CSA-associated proteins in untreated human HCT116 cells, SILAC pull-down

CSA (ERCC8) is the substrate receptor of the CRL4-CSA ubiquitin ligase, which acts in transcription-coupled nucleotide excision repair. Endogenously mClover-tagged CSA was isolated with GFP-binding beads from chromatin-enriched extracts of undamaged HCT116 cells. It was compared with untagged parental cells, with the isotope labels swapped between the two repeats.

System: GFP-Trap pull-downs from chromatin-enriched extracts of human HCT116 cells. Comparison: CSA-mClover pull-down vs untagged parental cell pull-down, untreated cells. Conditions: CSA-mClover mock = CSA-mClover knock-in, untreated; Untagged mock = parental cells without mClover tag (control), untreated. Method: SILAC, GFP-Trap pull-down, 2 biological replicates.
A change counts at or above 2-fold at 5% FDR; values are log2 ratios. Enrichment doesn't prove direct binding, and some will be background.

Of 1878 proteins compared, 25 were enriched.

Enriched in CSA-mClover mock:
DNA damage-binding protein 1 (DDB1): +6.0, 2/2 agree; COP9 signalosome complex subunit 7b (COPS7B): +6.0, 2/2 agree; COP9 signalosome complex subunit 5 (COPS5): +5.8, 2/2 agree; Cullin-4B (CUL4B): +5.7, 2/2 agree; COP9 signalosome complex subunit 4 (COPS4): +5.7, 2/2 agree; COP9 signalosome complex subunit 6 (COPS6): +5.6, 2/2 agree; COP9 signalosome complex subunit 2 (COPS2): +5.6, 2/2 agree; COP9 signalosome complex subunit 8 (COPS8): +5.5, 2/2 agree; Cullin-4A (CUL4A): +5.4, 2/2 agree; COP9 signalosome complex subunit 1 (GPS1): +5.3, 2/2 agree; DNA excision repair protein ERCC-8 (ERCC8): +5.2, 2/2 agree; COP9 signalosome complex subunit 3 (COPS3): +5.2, 2/2 agree; COP9 signalosome complex subunit 7a (COPS7A): +5.0, 2/2 agree; DET1- and DDB1-associated protein 1 (DDA1): +4.6, 2/2 agree; E3 ubiquitin-protein ligase RBX1 (RBX1): +4.4, 2/2 agree; DNA excision repair protein ERCC-6 (ERCC6): +3.8, 2/2 agree; T-complex protein 1 subunit epsilon (CCT5): +1.7, 2/2 agree; T-complex protein 1 subunit theta (CCT8): +1.7, 2/2 agree; T-complex protein 1 subunit alpha (TCP1): +1.7, 2/2 agree; T-complex protein 1 subunit eta (CCT7): +1.7, 2/2 agree; T-complex protein 1 subunit zeta (CCT6A): +1.6, 2/2 agree; T-complex protein 1 subunit gamma (CCT3): +1.6, 2/2 agree; T-complex protein 1 subunit beta (CCT2): +1.6, 2/2 agree.
T-complex protein 1 subunit delta (CCT4): +1.6, 2/2 agree; Prefoldin subunit 1 (PFDN1): +1.3, 2/2 agree.

Without DNA damage, CSA co-purifies with its ligase partners DDB1, CUL4A/B, RBX1 and DDA1, and with the eight-subunit COP9 signalosome. It also associates with CSB (ERCC6) and the TRiC chaperonin.